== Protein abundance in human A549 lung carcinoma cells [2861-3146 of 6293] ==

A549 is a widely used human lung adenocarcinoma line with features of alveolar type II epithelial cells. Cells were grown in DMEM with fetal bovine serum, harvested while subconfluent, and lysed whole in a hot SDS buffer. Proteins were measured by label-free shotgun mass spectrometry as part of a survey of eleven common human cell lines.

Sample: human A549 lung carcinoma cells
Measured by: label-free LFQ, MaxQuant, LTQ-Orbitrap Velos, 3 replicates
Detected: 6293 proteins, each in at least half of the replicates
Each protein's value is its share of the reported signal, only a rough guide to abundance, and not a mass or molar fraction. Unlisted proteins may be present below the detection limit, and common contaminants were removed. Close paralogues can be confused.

Gene name	Description	Amount (ppm)	Seen in
SURF6	Surfeit locus protein 6	37	3/3
MARCHF5	E3 ubiquitin-protein ligase MARCHF5	37	3/3
SEPTIN10	Septin-10	37	3/3
UBE2D3/UBE2D2	Ubiquitin-conjugating enzyme E2 D3	37	3/3
BTAF1	TATA-binding protein-associated factor 172	37	3/3
KDM2A	Lysine-specific demethylase 2A	37	3/3
NCOR1	Nuclear receptor corepressor 1	37	3/3
ELP2	Elongator complex protein 2	37	3/3
NUDT16L1	Tudor-interacting repair regulator protein	37	3/3
IGF2BP2	Insulin-like growth factor 2 mRNA-binding protein 2	37	3/3
EPPK1	Epiplakin	37	3/3
C3orf26	Cms1 ribosomal small subunit homolog	37	3/3
GNA13	Guanine nucleotide-binding protein subunit alpha-13	37	3/3
NOL3	Nucleolar protein 3	37	3/3
ZFYVE16	Zinc finger FYVE domain-containing protein 16	37	3/3
OXCT1	Succinyl-CoA:3-ketoacid coenzyme A transferase 1, mitochondrial	36	3/3
BICC1	Protein bicaudal C homolog 1	36	3/3
ACAA1	3-ketoacyl-CoA thiolase, peroxisomal	36	3/3
MBD3	Methyl-CpG-binding domain protein 3	36	3/3
ALDH4A1	Delta-1-pyrroline-5-carboxylate dehydrogenase, mitochondrial	36	3/3
YTHDC2	3'-5' RNA helicase YTHDC2	36	3/3
CBX1	Chromobox protein homolog 1	36	3/3
CACTIN	Splicing factor Cactin	36	3/3
WAPL	Wings apart-like protein homolog	36	3/3
MAN2C1	Alpha-mannosidase 2C1	36	3/3
POP7	Ribonuclease P protein subunit p20	36	3/3
MRI1	Methylthioribose-1-phosphate isomerase	36	3/3
UBE2S	Ubiquitin-conjugating enzyme E2 S	36	3/3
MED10	Mediator of RNA polymerase II transcription subunit 10	36	2/3
TAF6	Transcription initiation factor TFIID subunit 6	36	3/3
ITPK1	Inositol-tetrakisphosphate 1-kinase	36	3/3
PI4K2A	Phosphatidylinositol 4-kinase type 2-alpha	36	3/3
DDX20	Probable ATP-dependent RNA helicase DDX20	36	3/3
GTPBP1	GTP-binding protein 1	36	3/3
VCPIP1	Deubiquitinating protein VCPIP1	36	3/3
TUBGCP3	Gamma-tubulin complex component 3	36	3/3
BCL2L13	Bcl-2-like protein 13	36	3/3
SH3PXD2B	SH3 and PX domain-containing protein 2B	36	3/3
HDAC7	Histone deacetylase 7	36	3/3
FKBP9	Peptidyl-prolyl cis-trans isomerase FKBP9	36	3/3
EIF2B1	Translation initiation factor eIF2B subunit alpha	36	3/3
PFN2	Profilin-2	36	3/3
RPP30	Ribonuclease P protein subunit p30	36	3/3
PACSIN3	Protein kinase C and casein kinase substrate in neurons protein 3	36	3/3
OCRL	Inositol polyphosphate 5-phosphatase OCRL	36	3/3
PNPLA6	Patatin-like phospholipase domain-containing protein 6	36	3/3
SPATS2L	SPATS2-like protein	36	3/3
CMTR1	Cap-specific mRNA (nucleoside-2'-O-)-methyltransferase 1	36	3/3
NIPSNAP3A	Protein NipSnap homolog 3A	36	3/3
COMMD3	COMM domain-containing protein 3	36	3/3
RNF114	E3 ubiquitin-protein ligase RNF114	36	3/3
MOV10	Helicase MOV-10	36	3/3
STXBP1	Syntaxin-binding protein 1	36	3/3
GTF2H2C	General transcription factor IIH subunit 2-like protein	36	3/3
TRIP4	Activating signal cointegrator 1	36	3/3
POLD2	DNA polymerase delta subunit 2	36	3/3
MNAT1	CDK-activating kinase assembly factor MAT1	36	3/3
CZIB	CXXC motif containing zinc binding protein	36	3/3
GOSR1	Golgi SNAP receptor complex member 1	36	3/3
SCAF4	SR-related and CTD-associated factor 4	36	3/3
TRAPPC2L	Trafficking protein particle complex subunit 2-like protein	36	2/3
ANAPC1	Anaphase-promoting complex subunit 1	35	3/3
TIA1	Cytotoxic granule associated RNA binding protein TIA1	35	2/3
MRPL40	Large ribosomal subunit protein mL40	35	3/3
UBE2E3	Ubiquitin-conjugating enzyme E2 E3	35	3/3
MTIF2	Translation initiation factor IF-2, mitochondrial	35	3/3
ATE1	Arginyl-tRNA--protein transferase 1	35	3/3
MSI2	RNA-binding protein Musashi homolog 2	35	3/3
MRPL1	Large ribosomal subunit protein uL1m	35	3/3
COG2	Conserved oligomeric Golgi complex subunit 2	35	3/3
ACTR1B	Beta-centractin	35	3/3
MT-ND1	NADH-ubiquinone oxidoreductase chain 1	35	2/3
COX7A2	Cytochrome c oxidase subunit 7A2, mitochondrial	35	3/3
FAHD2A/FAHD2B	Oxaloacetate tautomerase FAHD2A, mitochondrial	35	3/3
INTS9	Integrator complex subunit 9	35	2/3
TRUB1	Pseudouridylate synthase TRUB1	35	3/3
MRPL53	Large ribosomal subunit protein mL53	35	3/3
MRPL22	Large ribosomal subunit protein uL22m	35	3/3
NDC1	Nucleoporin NDC1	35	3/3
ERCC2	General transcription and DNA repair factor IIH helicase subunit XPD	35	3/3
SEC62	Translocation protein SEC62	35	3/3
FOCAD	Focadhesin	35	3/3
DDX3Y	ATP-dependent RNA helicase DDX3Y	35	3/3
VPS25	Vacuolar protein-sorting-associated protein 25	35	3/3
SH3GL1	Endophilin-A2	35	3/3
UBE2G1	Ubiquitin-conjugating enzyme E2 G1	35	3/3
MGLL	Monoglyceride lipase	35	2/3
ANAPC7	Anaphase-promoting complex subunit 7	35	3/3
ATPAF1	ATP synthase mitochondrial F1 complex assembly factor 1	35	3/3
RWDD1	RWD domain-containing protein 1	35	3/3
MTMR6	Phosphatidylinositol-3,5-bisphosphate 3-phosphatase MTMR6	35	3/3
PRKCI	Protein kinase C iota type	35	3/3
INTS14	Integrator complex subunit 14	35	3/3
ZNF131	Zinc finger protein 131	35	3/3
EXOC6	Exocyst complex component 6	35	3/3
PYCR1	Pyrroline-5-carboxylate reductase 1, mitochondrial	35	3/3
KIF14	Kinesin-like protein KIF14	35	3/3
TMEM106B	Transmembrane protein 106B	35	3/3
XPO4	Exportin-4	35	3/3
OSBPL9	Oxysterol-binding protein-related protein 9	35	3/3
POLR3A	DNA-directed RNA polymerase III subunit RPC1	35	3/3
LUC7L	Putative RNA-binding protein Luc7-like 1	35	3/3
POLR1E	DNA-directed RNA polymerase I subunit RPA49	34	3/3
SHCBP1	SHC SH2 domain-binding protein 1	34	3/3
NDUFA12	NADH dehydrogenase [ubiquinone] 1 alpha subcomplex subunit 12	34	3/3
TIMMDC1	Complex I assembly factor TIMMDC1, mitochondrial	34	3/3
FAHD1	Oxaloacetate tautomerase FAHD1, mitochondrial	34	3/3
CCDC22	Coiled-coil domain-containing protein 22	34	3/3
ELP3	Elongator complex protein 3	34	3/3
SMC6	Structural maintenance of chromosomes protein 6	34	3/3
SLC1A4	Neutral amino acid transporter A	34	3/3
EIF4A2	Eukaryotic initiation factor 4A-II	34	3/3
UBE2H	Ubiquitin-conjugating enzyme E2 H	34	3/3
MTA1	Metastasis-associated protein MTA1	34	3/3
DCTN3	Dynactin subunit 3	34	3/3
PTMA	Prothymosin alpha	34	3/3
DKFZp434J046	Uncharacterized protein DKFZp434J046	34	3/3
BCAP29	B-cell receptor-associated protein 29	34	3/3
TRIOBP	TRIO and F-actin-binding protein	34	3/3
LIN7C	Protein lin-7 homolog C	34	3/3
Q5DNC6	Ser/thr protein kinase Emk1/MARK2 isoform EMK1A	34	3/3
NELFE	Negative elongation factor E	34	3/3
EXOSC7	Exosome complex component RRP42	34	3/3
ECHDC1	Ethylmalonyl-CoA decarboxylase	34	3/3
ATAD1	Outer mitochondrial transmembrane helix translocase	34	3/3
TRAPPC4	Trafficking protein particle complex subunit 4	34	3/3
NOL8	Nucleolar protein 8	33	3/3
RB1	Retinoblastoma-associated protein	33	3/3
HK2	Hexokinase-2	33	3/3
CDK5RAP3	CDK5 regulatory subunit-associated protein 3	33	3/3
TAP1	Antigen peptide transporter 1	33	3/3
RTF2	Replication termination factor 2	33	3/3
RRP7A	Ribosomal RNA-processing protein 7 homolog A	33	3/3
URB2	Unhealthy ribosome biogenesis protein 2 homolog	33	3/3
CEP135	Centrosomal protein of 135 kDa	33	2/3
FKBP15	FK506-binding protein 15	33	3/3
GPN1	GPN-loop GTPase 1	33	3/3
RELCH	RAB11-binding protein RELCH	33	3/3
BAIAP2	BAR/IMD domain-containing adapter protein 2	33	3/3
AKAP8	A-kinase anchor protein 8	33	3/3
GIT1	ARF GTPase-activating protein GIT1	33	3/3
MIPEP	Mitochondrial intermediate peptidase	33	3/3
SIPA1L3	Signal-induced proliferation-associated 1-like protein 3	33	3/3
GOLPH3L	Golgi phosphoprotein 3-like	32	3/3
ZMYM3	Zinc finger MYM-type protein 3	32	3/3
PALM2AKAP2	PALM2-AKAP2 fusion protein	32	3/3
GNB2	Guanine nucleotide-binding protein G(I)/G(S)/G(T) subunit beta-2	32	3/3
SF3B6	Splicing factor 3B subunit 6	32	3/3
UFM1	Ubiquitin-fold modifier 1	32	3/3
TMA16	Translation machinery-associated protein 16	32	3/3
SLC25A22	Mitochondrial glutamate carrier 1	32	3/3
MAD1L1	Mitotic spindle assembly checkpoint protein MAD1	32	3/3
UQCR10	Cytochrome b-c1 complex subunit 9	32	2/3
APPL1	DCC-interacting protein 13-alpha	32	3/3
AARS2	Alanine--tRNA ligase, mitochondrial	32	3/3
DCBLD2	Discoidin, CUB and LCCL domain-containing protein 2	32	3/3
THADA	tRNA (32-2'-O)-methyltransferase regulator THADA	32	3/3
SH2D4A	SH2 domain-containing protein 4A	32	3/3
MBLAC2	Acyl-coenzyme A thioesterase MBLAC2	32	3/3
AMPD2	AMP deaminase 2	32	3/3
PPM1F	Protein phosphatase 1F	32	3/3
KIF2C	Kinesin-like protein KIF2C	32	3/3
TESC	Calcineurin B homologous protein 3	32	3/3
TAF7	Transcription initiation factor TFIID subunit 7	32	3/3
ABCB7	Iron-sulfur clusters transporter ABCB7, mitochondrial	32	3/3
UBQLN2	Ubiquilin-2	32	3/3
TACC1	Transforming acidic coiled-coil-containing protein 1	32	3/3
COMMD4	COMM domain-containing protein 4	32	3/3
VPS18	Vacuolar protein sorting-associated protein 18 homolog	32	3/3
RBBP5	Retinoblastoma-binding protein 5	32	3/3
VPS28	Vacuolar protein sorting-associated protein 28 homolog	32	3/3
ERI3	ERI1 exoribonuclease 3	32	3/3
TCIRG1	V-type proton ATPase 116 kDa subunit a 3	32	3/3
GINS4	DNA replication complex GINS protein SLD5	32	3/3
SLC30A9	Proton-coupled zinc antiporter SLC30A9, mitochondrial	32	3/3
PANK4	4'-phosphopantetheine phosphatase	32	3/3
DHODH	Dihydroorotate dehydrogenase (quinone), mitochondrial	32	3/3
CCDC9	Coiled-coil domain-containing protein 9	32	3/3
CRYAB	Alpha-crystallin B chain	32	3/3
COMMD2	COMM domain-containing protein 2	32	2/3
ZNF281	Zinc finger protein 281	32	3/3
GOLT1B	Vesicle transport protein GOT1B	31	2/3
ABT1	Activator of basal transcription 1	31	3/3
NSMCE4A	Non-structural maintenance of chromosomes element 4 homolog A	31	3/3
CTSL	Procathepsin L	31	3/3
EIF4EBP1	Eukaryotic translation initiation factor 4E-binding protein 1	31	3/3
RBM26	RNA-binding protein 26	31	3/3
ETNK1	Ethanolamine kinase 1	31	3/3
GATC	Glutamyl-tRNA(Gln) amidotransferase subunit C, mitochondrial	31	3/3
REEP5	Receptor expression-enhancing protein 5	31	3/3
PDCD2L	Programmed cell death protein 2-like	31	2/3
HDAC6	Protein deacetylase HDAC6	31	3/3
NARS2	Asparaginyl-tRNA synthetase	31	3/3
CHMP5	Charged multivesicular body protein 5	31	3/3
MPZL1	Myelin protein zero-like protein 1	31	3/3
C9orf78	Splicing factor C9orf78	31	3/3
AAMP	Angio-associated migratory cell protein	31	3/3
CAMK2G	Calcium/calmodulin-dependent protein kinase type II subunit gamma	31	3/3
STXBP3	Syntaxin-binding protein 3	31	3/3
KLC4	Kinesin light chain 4	31	3/3
PPP6R1	Serine/threonine-protein phosphatase 6 regulatory subunit 1	31	3/3
PHLDB2	Pleckstrin homology-like domain family B member 2	31	3/3
NACC1	Nucleus accumbens-associated protein 1	31	3/3
BRD4	Bromodomain-containing protein 4	31	3/3
DNAJC5	DnaJ homolog subfamily C member 5	31	3/3
SEC14L2	SEC14-like protein 2	31	3/3
SENP3	Sentrin-specific protease 3	31	3/3
GFPT2	Glutamine--fructose-6-phosphate aminotransferase [isomerizing] 2	31	3/3
MPHOSPH6	M-phase phosphoprotein 6	31	3/3
PNKP	Bifunctional polynucleotide phosphatase/kinase	31	3/3
OSGEP	tRNA N6-adenosine threonylcarbamoyltransferase	31	3/3
CCNB1	G2/mitotic-specific cyclin-B1	31	3/3
SYNM	Synemin	31	3/3
LYPLA2	Acyl-protein thioesterase 2	31	3/3
EXOSC8	Exosome complex component RRP43	31	3/3
VPS41	Vacuolar protein sorting-associated protein 41 homolog	31	3/3
EPM2AIP1	EPM2A-interacting protein 1	31	3/3
POLR3C	DNA-directed RNA polymerase III subunit RPC3	31	3/3
EP400	E1A-binding protein p400	31	3/3
ARAP1	Arf-GAP with Rho-GAP domain, ANK repeat and PH domain-containing protein 1	31	3/3
MRPL21	Large ribosomal subunit protein bL21m	31	3/3
TIMM21	Mitochondrial import inner membrane translocase subunit Tim21	31	3/3
TOLLIP	Toll-interacting protein	31	3/3
GLRX5	Glutaredoxin-related protein 5, mitochondrial	31	2/3
BABAM2	BRISC and BRCA1-A complex member 2	31	2/3
SNX27	Sorting nexin-27	30	3/3
ZMAT2	Zinc finger matrin-type protein 2	30	3/3
IRF2BP1	Interferon regulatory factor 2-binding protein 1	30	3/3
TXNRD2	Thioredoxin reductase 2, mitochondrial	30	3/3
ELOVL5	Very long chain fatty acid elongase 5	30	3/3
ZMYND8	MYND-type zinc finger-containing chromatin reader ZMYND8	30	3/3
VAC14	Protein VAC14 homolog	30	3/3
CNOT9	CCR4-NOT transcription complex subunit 9	30	3/3
CFDP1	Craniofacial development protein 1	30	3/3
LSG1	Large subunit GTPase 1 homolog	30	3/3
IPO8	Importin-8	30	3/3
PHKB	Phosphorylase b kinase regulatory subunit beta	30	3/3
SMG8	Nonsense-mediated mRNA decay factor SMG8	30	3/3
DOHH	Deoxyhypusine hydroxylase	30	3/3
PPIL1	Peptidyl-prolyl cis-trans isomerase-like 1	30	2/3
GIPC1	PDZ domain-containing protein GIPC1	30	3/3
KIF22	Kinesin-like protein KIF22	30	3/3
NUBP1	Cytosolic Fe-S cluster assembly factor NUBP1	30	2/3
CIP2A	Protein CIP2A	30	3/3
MPG	DNA-3-methyladenine glycosylase	30	3/3
CCDC25	Coiled-coil domain-containing protein 25	30	3/3
UQCC2	Ubiquinol-cytochrome c reductase complex assembly factor 2	30	3/3
SBF1	Myotubularin-related protein 5	30	3/3
MRPL42	Large ribosomal subunit protein mL42	30	2/3
TYW5	tRNA wybutosine-synthesizing protein 5	30	2/3
SCFD2	Sec1 family domain-containing protein 2	30	3/3
ANO6	Anoctamin-6	30	3/3
FXN	Frataxin, mitochondrial	30	3/3
SUMO2	Small ubiquitin-related modifier 2	30	3/3
FAM136A	Protein FAM136A	30	3/3
MYO5C	Unconventional myosin-Vc	30	3/3
ABRAXAS2	BRISC complex subunit Abraxas 2	30	3/3
DIP2B	Disco-interacting protein 2 homolog B	30	3/3
DMAP1	DNA methyltransferase 1-associated protein 1	30	3/3
ARL6IP4	ADP-ribosylation factor-like protein 6-interacting protein 4	30	3/3
CYB5R1	NADH-cytochrome b5 reductase 1	30	3/3
NPC1	NPC intracellular cholesterol transporter 1	30	3/3
ARMT1	Damage-control phosphatase ARMT1	30	3/3
SOAT1	Sterol O-acyltransferase 1	29	3/3
CFAP36	Cilia- and flagella-associated protein 36	29	2/3
SRCAP	Helicase SRCAP	29	3/3
PSMF1	Proteasome inhibitor PI31 subunit	29	2/3
HMGA1	High mobility group protein HMG-I/HMG-Y	29	3/3
ALDH5A1	Succinate-semialdehyde dehydrogenase, mitochondrial	29	3/3
C9J8D9		29	3/3
MCU	Calcium uniporter protein, mitochondrial	29	3/3
KMT2A	Histone-lysine N-methyltransferase 2A	29	3/3
REXO2	Oligoribonuclease, mitochondrial	29	3/3
TGFB1I1	Transforming growth factor beta-1-induced transcript 1 protein	29	2/3
GMDS	GDP-mannose 4,6 dehydratase	29	3/3
SEC61A1	Protein transport protein Sec61 subunit alpha isoform 1	29	3/3
VAV2	Guanine nucleotide exchange factor VAV2	29	3/3
PLXNA1	Plexin-A1	29	3/3
LYN	Tyrosine-protein kinase Lyn	29	3/3
MTR	Methionine synthase	29	3/3
RNGTT	mRNA-capping enzyme	29	3/3
OVCA2	Esterase OVCA2	29	2/3
TACC3	Transforming acidic coiled-coil-containing protein 3	29	3/3
MLYCD	Malonyl-CoA decarboxylase, mitochondrial	29	3/3
RXRA/RXRG	Retinoic acid receptor RXR-alpha	29	2/3
BNIP1	Vesicle transport protein SEC20	29	3/3